**Vta1 Vacuolar protein sorting-associated protein VTA1 homolog in Mus musculus (entries 1 to 182 of 365)**

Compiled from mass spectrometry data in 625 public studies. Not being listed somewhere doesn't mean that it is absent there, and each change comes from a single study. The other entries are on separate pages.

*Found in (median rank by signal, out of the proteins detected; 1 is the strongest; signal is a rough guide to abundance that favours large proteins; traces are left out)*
• cultured microglia | rank 290 of 7000 (1 study)
• preosteoclasts | rank 320 of 5600 (1 study)
• primary myoblasts | rank 360 of 6000 (1 study)
• late 2-cell embryo | rank 380 of 5200 (2 studies, 310 to 440)
• late 1-cell embryo | rank 390 of 5200 (2 studies, 320 to 460)
• bone marrow-derived dendritic cells | rank 310 of 2900 (2 studies, 310 to 320)
• MII oocytes | rank 520 of 5200 (3 studies, 340 to 1000)
• bone marrow-derived dendritic cells (Mus musculus with Murine coronavirus) | rank 450 of 2600 (1 study)
• embryonic cerebral cortex | rank 710 of 6200 (2 studies, 540 to 870)
• astrocytes | rank 760 of 6800 (2 studies, 190 to 1300)
• inhibitory forebrain neurons | rank 680 of 3800 (1 study)
• primary neurons | rank 1100 of 9200 (1 study)
• BV-2 cells | rank 910 of 6000 (5 studies, 200 to 2600)
• mast cells | rank 990 of 6600 (1 study)
• hippocampal neurons | rank 1000 of 7300 (2 studies, 990 to 1100)
• spinal cord macrophages | rank 1200 of 8400 (1 study)
• frontal cortex | rank 950 of 5400 (2 studies, 730 to 1200)
• cortical cultures (Mus musculus with Human alphaherpesvirus 1) | rank 850 of 4100 (1 study)
• 2-cell embryo | rank 590 of 1800 (2 studies, 580 to 600)
• embryo | rank 1000 of 5400 (2 studies, 370 to 1600)
• dentate gyrus | rank 850 of 3800 (2 studies, 510 to 1200)
• renal proximal tubule cells | rank 640 of 2000 (1 study)
• morula | rank 820 of 3300 (3 studies, 370 to 1200)
• thymus | rank 1300 of 7800 (3 studies, 1200 to 1900)
• calvarial osteoblasts | rank 1000 of 4800 (1 study)
• brain endothelial cells | rank 1100 of 5500 (3 studies, 630 to 1800)
• cortical neurons | rank 1100 of 5200 (8 studies, middle half 980 to 1500)
• bEnd.3 cells | rank 1100 of 5300 (2 studies, 490 to 1700)
• midbrain | rank 1100 of 5100 (1 study)
• oocytes and preimplantation embryos | rank 780 of 2600 (1 study)
• pancreatic cancer organoids | rank 1100 of 5100 (1 study)
• Hepa 1-6 cells | rank 1200 of 6100 (2 studies, 880 to 1500)
• 1-cell embryo | rank 690 of 2000 (2 studies, 660 to 720)
• 8-cell embryo | rank 680 of 1900 (4 studies, 330 to 820)
• 4-cell embryo | rank 640 of 1700 (4 studies, 290 to 690)
• oocytes | rank 960 of 3600 (4 studies, 650 to 1500)
• cortical cultures | rank 830 of 2700 (2 studies, 560 to 1100)
• liver-recruited macrophages | rank 1100 of 4600 (1 study)
• MutuDC cells | rank 1300 of 6400 (1 study)
• type II pneumocytes | rank 680 of 1600 (1 study)
• striatum | rank 1300 of 5400 (8 studies, middle half 1000 to 1500)
• Hoxb8-derived macrophages | rank 1300 of 5100 (2 studies, 940 to 1600)
• glomeruli | rank 1800 of 9700 (1 study)
• spinal cord | rank 1000 of 3400 (4 studies, 750 to 1800)
• microglia | rank 1400 of 6100 (8 studies, middle half 800 to 1700)
• left atrium | rank 1300 of 5300 (2 studies, 1100 to 1600)
• cochlea | rank 660 of 1300 (1 study)
• corpus callosum | rank 1400 of 5100 (2 studies, 780 to 2000)
• right atrium | rank 1400 of 5500 (2 studies, 1200 to 1600)
• macrophages | rank 1400 of 5500 (2 studies, 920 to 2000)
• skin | rank 1400 of 5100 (2 studies, 1200 to 1500)
• cerebellum | rank 1300 of 4500 (10 studies, middle half 1100 to 1500)
• olfactory bulb | rank 1200 of 3600 (3 studies, 470 to 1200)
• sciatic nerve | rank 1400 of 5500 (6 studies, 1100 to 2700)
• full-grown oocytes | rank 1100 of 3200 (2 studies, 1100 to 1200)
• paw skin | rank 1600 of 6900 (2 studies, 1300 to 2000)
• intestinal crypts | rank 1200 of 3800 (2 studies, 1200 to 1300)
• liver sinusoidal endothelial cells | rank 1600 of 6500 (1 study)
• NCU10K cells | rank 1200 of 3600 (1 study)
• metaphase II oocytes | rank 830 of 1600 (1 study)
• forearm bone | rank 1600 of 6400 (1 study)
• hypothalamus | rank 1300 of 3900 (9 studies, middle half 1200 to 1500)
• bone marrow-derived macrophages | rank 1500 of 5100 (11 studies, middle half 960 to 1500)
• femur | rank 1600 of 6200 (1 study)
• spleen | rank 1700 of 6600 (11 studies, middle half 1600 to 2300)
• pancreatic islets | rank 1600 of 5900 (5 studies, 1000 to 4100)
• pelvis | rank 1700 of 6100 (1 study)
• neuroblastoma tumor | rank 2000 of 8200 (2 studies, 1500 to 2400)
• mini-oocytes | rank 1700 of 6000 (1 study)
• prefrontal cortex | rank 1600 of 5600 (4 studies, 1400 to 1900)
• intestine | rank 1700 of 6000 (4 studies, 1400 to 2200)
• mIMCD-3 cells | rank 1600 of 5100 (2 studies, 880 to 2200)
• NSC-34 cells | rank 1700 of 6300 (1 study)
• hippocampal CA pyramidal cell layer | rank 1300 of 3800 (1 study)
• hippocampus | rank 1500 of 4500 (37 studies, middle half 1200 to 1800)
• calvaria | rank 1500 of 4600 (1 study)
• somites | rank 1900 of 7500 (1 study)
• Neuro-2a cells | rank 1800 of 6900 (3 studies, 1800 to 2800)
• peripheral nerve | rank 1200 of 2900 (1 study)
• brain | rank 1600 of 5000 (40 studies, middle half 1300 to 2000)
• preCFU-E bone marrow progenitors | rank 1500 of 4400 (1 study)
• spleen T cells | rank 1300 of 3300 (1 study)
• Paneth cells | rank 1500 of 4600 (1 study)
• anterior presomitic mesoderm | rank 1900 of 7500 (1 study)
• germinal vesicle oocytes | rank 1400 of 3800 (2 studies, 810 to 1900)
• head | rank 1700 of 5800 (1 study)
• cortex | rank 1500 of 4200 (3 studies, 580 to 1600)
• retina | rank 1500 of 4500 (10 studies, middle half 1400 to 1700)
• splenic red pulp macrophages | rank 1800 of 6400 (1 study)
• posterior presomitic mesoderm | rank 2000 of 7400 (1 study)
• blastocyst | rank 1500 of 4300 (4 studies, 710 to 2200)
• forebrain excitatory neurons | rank 1600 of 4700 (1 study)
• lung fibroblasts | rank 1900 of 7100 (1 study)
• pancreas | rank 2000 of 7400 (2 studies)
• cytotoxic T cells | rank 1900 of 6600 (5 studies, 1600 to 2700)
• preMegE bone marrow progenitors | rank 1500 of 4200 (1 study)
• cerebral cortex | rank 1600 of 4500 (15 studies, middle half 1400 to 2200)
• adipose tissue | rank 1900 of 6500 (1 study)
• cultured hippocampal neurons | rank 1600 of 4400 (1 study)
• leukemia stem cells | rank 1800 of 6100 (2 studies, 1600 to 2000)
• spinal cord stem cell cultures | rank 1600 of 4900 (1 study)
• marginal zone B cells | rank 1600 of 4900 (1 study)
• iKras PDAC cells | rank 1700 of 5100 (1 study)
• splenic marginal zone B cells | rank 1600 of 4900 (1 study)
• γδT17 cells | rank 1800 of 6100 (1 study)
• Paneth cells (Mus musculus with Salmonella enterica) | rank 1600 of 4600 (1 study)
• activated B cells | rank 2100 of 7800 (2 studies, 1900 to 2300)
• motor cortex | rank 1100 of 2100 (1 study)
• small intestine | rank 2000 of 6900 (1 study)
• BMA3.1A7 cells | rank 1800 of 5500 (1 study)
• AML cells | rank 1800 of 5600 (1 study)
• ventral tegmental area | rank 1400 of 3200 (1 study)
• reticulocytes | rank 1100 of 2000 (1 study)
• embryonic fibroblasts | rank 1800 of 5500 (23 studies, middle half 1300 to 2200)
• lung | rank 1900 of 6300 (15 studies, middle half 1600 to 2100)
• skin fibroblasts | rank 1800 of 5400 (1 study)
• small cell lung cancer cells | rank 1800 of 5700 (1 study)
• epididymal white adipose tissue | rank 1800 of 5500 (4 studies, 1300 to 2200)
• nucleus pulposus | rank 1600 of 4300 (1 study)
• neural stem cells | rank 1500 of 3700 (4 studies, 980 to 2400)
• pre-B cells | rank 1300 of 3000 (2 studies, 1100 to 1600)
• immortalized bone marrow-derived macrophages | rank 1600 of 4400 (5 studies, 900 to 2000)
• blood basophils | rank 1500 of 3700 (1 study)
• rectus femoris muscle | rank 1300 of 2700 (1 study)
• bone marrow | rank 2000 of 6200 (3 studies, 550 to 2600)
• AML12 cells | rank 1600 of 4100 (3 studies, 1200 to 2200)
• subcutaneous white adipose tissue | rank 1900 of 6100 (3 studies, 1300 to 2800)
• embryo head | rank 2100 of 7400 (1 study)
• right ventricle | rank 1800 of 4900 (3 studies, 1200 to 2100)
• lens fiber cells | rank 1200 of 2400 (1 study)
• hepatoma cells | rank 2300 of 8600 (1 study)
• ovary | rank 2100 of 6900 (2 studies, 840 to 3300)
• ML-1 cells | rank 2100 of 7000 (1 study)
• CD8+ T cells | rank 2000 of 6500 (14 studies, middle half 1700 to 2400)
• nucleus accumbens | rank 1500 of 3600 (2 studies, 1200 to 1800)
• neural retina | rank 2000 of 6200 (2 studies, 1800 to 2200)
• stomach | rank 2200 of 7700 (3 studies, 1900 to 2400)
• mammary tumor cells | rank 1300 of 2700 (1 study)
• cortico-hippocampal neurons | rank 1600 of 3800 (1 study)
• RAW264.7 cells | rank 1900 of 5300 (3 studies, 1300 to 2400)
• GT1-7 cells | rank 1600 of 3700 (1 study)
• colon (Mus musculus with Citrobacter rodentium) | rank 1800 of 4700 (1 study)
• peritoneal macrophages | rank 2200 of 6800 (1 study)
• ileum | rank 2000 of 6100 (1 study)
• brainstem | rank 1900 of 5000 (2 studies, 1800 to 1900)
• MPC3 cells | rank 1300 of 2500 (1 study)
• prostate | rank 1500 of 3100 (2 studies, 1200 to 1700)
• B16 cells | rank 2000 of 5600 (1 study)
• mixed forebrain culture | rank 1600 of 3300 (1 study)
• cardiac outflow tract | rank 2100 of 6200 (1 study)
• left ventricle | rank 1900 of 4900 (4 studies, 1500 to 2200)
• natural killer cells | rank 1800 of 4600 (2 studies, 1300 to 2400)
• LLC cells | rank 2000 of 5500 (1 study)
• gastruloids | rank 1900 of 5000 (1 study)
• activated splenocytes | rank 1900 of 5000 (1 study)
• distal colon | rank 2100 of 6000 (1 study)
• back skin | rank 1600 of 3600 (1 study)
• reprogrammed hepatocytes | rank 1700 of 3800 (1 study)
• thalamus | rank 2600 of 8800 (1 study)
• NIH-3T3 cells | rank 1900 of 4900 (7 studies, 1300 to 2600)
• bone marrow neutrophils | rank 1800 of 4100 (2 studies, 1400 to 2100)
• lung tumor | rank 1900 of 5000 (2 studies, 1200 to 2700)
• T cells | rank 2000 of 5100 (4 studies, 950 to 2400)
• dentate gyrus granule cell layer | rank 1700 of 3700 (1 study)
• osteoclasts | rank 1600 of 3400 (1 study)
• Pfa1 cells | rank 1800 of 4100 (1 study)
• neocortex | rank 2000 of 5100 (1 study)
• dorsal root ganglion | rank 2500 of 7900 (3 studies, 1900 to 2800)
• lung neutrophils | rank 1800 of 4000 (2 studies, 1600 to 2000)
• CD4+ T cells | rank 2400 of 7100 (7 studies, 1500 to 3600)
• proximal colon | rank 2200 of 5900 (1 study)
• gonadal white adipocytes | rank 2500 of 7600 (1 study)
• lens | rank 1600 of 3100 (2 studies)
• MEF cells | rank 2100 of 5100 (1 study)
• heart left ventricle | rank 2000 of 4600 (2 studies, 1700 to 2200)
• forebrain | rank 2000 of 4700 (2 studies, 1100 to 2900)
• colon | rank 2000 of 4800 (7 studies, 1400 to 3900)
• glomerulus | rank 1900 of 4200 (3 studies, 760 to 2900)
• bone marrow-derived macrophages (Mus musculus with Mycobacterium avium) | rank 1400 of 2100 (1 study)
• cortical thymic epithelial cells | rank 1600 of 2900 (1 study)
• B16-F10 cells | rank 2500 of 7400 (1 study)
• kidney glomerulus | rank 2800 of 8800 (1 study)